# Saccharomyces cerevisiae YJL163C Uncharacterized membrane protein YJL163C [P46996]

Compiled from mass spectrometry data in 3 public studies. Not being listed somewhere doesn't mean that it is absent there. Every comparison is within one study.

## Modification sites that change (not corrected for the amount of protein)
S306 phosphorylation (P46996): rapamycin for 1 h vs untreated, in npr1 deletion cells — Saccharomyces cerevisiae cells grown in synthetic dextrose complete medium — 1.5-fold lower (n=3)
S306 phosphorylation (P46996): nitrogen starvation vs exponential growth, wild type — Saccharomyces cerevisiae wild-type cells grown in synthetic dextrose complete medium — 2-fold lower (n=6)
S61 phosphorylation (P46996): rapamycin for 1 h vs untreated, in npr1 deletion cells — Saccharomyces cerevisiae cells grown in synthetic dextrose complete medium — 2-fold higher (n=3)
S61 and/or S64 phosphorylation (P46996): PKA inhibitor vs untreated, in exponential growth — Saccharomyces cerevisiae cells grown in SD medium — 5-fold higher (n=3)
S61 and/or S64 phosphorylation (P46996): PKA inhibitor vs untreated, under heat shock — Saccharomyces cerevisiae cells grown in SD medium — 3.9-fold higher (n=3)
S64 phosphorylation (P46996): rim15 deletion vs wild type, both treated with rapamycin for 1 h — Saccharomyces cerevisiae cells grown in synthetic dextrose complete medium — 3.7-fold lower (n=3)
S64 phosphorylation (P46996): rapamycin for 1 h vs untreated, in npr1 deletion cells — Saccharomyces cerevisiae cells grown in synthetic dextrose complete medium — 2.3-fold higher (n=3)
S68 phosphorylation (P46996): rapamycin for 1 h vs untreated, in npr1 deletion cells — Saccharomyces cerevisiae cells grown in synthetic dextrose complete medium — 1.5-fold higher (n=3)
S68 phosphorylation (P46996): heat shock vs exponential growth, both untreated — Saccharomyces cerevisiae cells grown in SD medium — quantified only in exponential untreated (n=3)